## CSNK1D (Casein kinase I isoform delta), Bos taurus

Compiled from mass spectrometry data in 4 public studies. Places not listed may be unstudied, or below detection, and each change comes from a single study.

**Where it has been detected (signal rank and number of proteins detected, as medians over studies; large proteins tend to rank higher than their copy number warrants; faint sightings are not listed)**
- rumen epithelium | rank 2000 of 3000 (1 study)
- MDBK cells | rank 2100 of 3100 (1 study)
- granulosa cells | rank 2400 of 4100 (1 study)
- MDBK cells (Bos taurus with Caprine alphaherpesvirus 1) | rank 2100 of 3100 (1 study)
- myoblasts | rank 3200 of 4800 (1 study)